# Klhdc10 (Kelch domain-containing protein 10) in Rattus norvegicus

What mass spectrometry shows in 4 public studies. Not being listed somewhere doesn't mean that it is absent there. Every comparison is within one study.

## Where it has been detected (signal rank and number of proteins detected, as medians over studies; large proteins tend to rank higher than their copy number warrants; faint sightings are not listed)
  spermatids  #2000 of 4200 (1 study)
  spermatocytes  #2400 of 4300 (1 study)
  INS-1E cells  #4900 of 10000 (1 study)

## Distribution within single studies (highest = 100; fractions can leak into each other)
  fractions of INS-1E cells: cytoplasm 100, whole 49, nucleus 37, membranes 18

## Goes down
  Tbx18 transduction vs GFP transduction — neonatal rat ventricular myocytes in culture — 2-fold (n=5)
  Torin1 vs untreated, Fam134a knockout — rat RCS chondrosarcoma cells — 1.6-fold (n=4)

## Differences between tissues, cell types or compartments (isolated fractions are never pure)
  cytoplasm vs total lysate — Rattus norvegicus INS-1E cells — 1.5-fold higher (n=3)
  membrane fraction vs total lysate — Rattus norvegicus INS-1E cells — 3.3-fold lower (n=3)